Nucleobindin-1 (NUCB1) in Sus scrofa

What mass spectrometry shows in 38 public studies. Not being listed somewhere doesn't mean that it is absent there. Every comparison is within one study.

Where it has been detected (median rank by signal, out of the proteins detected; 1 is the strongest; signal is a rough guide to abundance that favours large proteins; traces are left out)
* anterior pituitary cells — #180 of 6400 (1 study)
* endometrium — #300 of 5100 (1 study)
* skeletal muscle — #180 of 780 (1 study)
* granulosa cells — #420 of 3700 (2 studies, 360 to 470)
* cerebrospinal fluid — #210 of 740 (1 study)
* distal colon — #520 of 3200 (1 study)
* breast — #470 of 2200 (1 study)
* liver — #770 of 5600 (1 study)
* pancreatic ductal organoids — #950 of 8300 (1 study)
* fermented sausage (Sus scrofa with Lactococcus lactis) — #490 of 1900 (1 study)
* left atrium — #850 of 5200 (1 study)
* pituitary gland — #960 of 6400 (1 study)
* right atrium — #900 of 5200 (1 study)
* jejunum — #800 of 3500 (1 study)
* right ventricle — #990 of 5000 (1 study)
* left ventricle — #1000 of 5000 (1 study)
* bladder urothelium — #330 of 490 (1 study)
* duodenum — #890 of 3500 (1 study)
* proximal colon — #900 of 3500 (1 study)
* glomerulus — #580 of 1400 (1 study)
* oocytes — #650 of 1700 (1 study)
* cecum — #950 of 3500 (1 study)
* jejunum — #610 of 1300 (1 study)
* blood plasma — #540 of 1000 (1 study)
* jejunum (Sus scrofa domesticus with Porcine epidemic diarrhea virus) — #620 of 1300 (1 study)
* airway leukocytes — #870 of 2400 (1 study)
* heart left ventricle — #1100 of 3500 (1 study)
* longissimus dorsi muscle — #1300 of 5100 (1 study)
* lung — #1300 of 4600 (1 study)
* lung lower lobe — #1100 of 3200 (1 study)
* vocal fold — #800 of 1600 (1 study)
* peripheral blood mononuclear cells — #1100 of 2800 (1 study)
* ileum — #1200 of 3300 (1 study)
* lung upper lobe — #1200 of 2900 (1 study)
* stomach pylorus — #1300 of 3000 (1 study)
* stomach fundus — #1200 of 2400 (1 study)
* lung — #1700 of 4200 (2 studies, 1000 to 2400)
* cerebral cortex — #1800 of 4600 (1 study)
* IPEC-J2 cells — #1300 of 2000 (1 study)
* sperm — #1200 of 1800 (1 study)
* skeletal muscle — #1600 of 3000 (1 study)
* pancreas — #2400 of 6500 (2 studies)
* kidney — #1900 of 3300 (1 study)
* caudate nucleus — #2400 of 5100 (1 study)

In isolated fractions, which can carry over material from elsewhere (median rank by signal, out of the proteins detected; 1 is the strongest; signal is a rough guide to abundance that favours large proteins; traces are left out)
* seminal plasma, extracellular vesicles — #120 of 1100 (4 studies, 19 to 220)
* liver, microsomes — #400 of 1800 (1 study)

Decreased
* 240 days vs 60 days of age [backfat of Ningxiang barrow pigs]: 1.3x (n=3)